Title: LP07417p (BcDNA:LP07417), Drosophila melanogaster [Q9W5E7]

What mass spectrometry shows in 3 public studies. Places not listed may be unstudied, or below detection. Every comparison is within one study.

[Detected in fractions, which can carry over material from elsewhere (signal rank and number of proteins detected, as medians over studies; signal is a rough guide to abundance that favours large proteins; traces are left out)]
* L2-4 cells, final pellet [#950 of 3300 (1 study)]

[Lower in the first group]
* P. entomophila infection (16 h) vs uninfected, in dissected guts of adult male Drosophila melanogaster: 1.7-fold (n=5)
* P. entomophila infection (16 h) vs uninfected, in dissected guts of adult female Drosophila melanogaster: 1.7-fold (n=5)
* salm knockdown vs wild type, in indirect flight muscles of adult Drosophila melanogaster: 2.9-fold (n=2)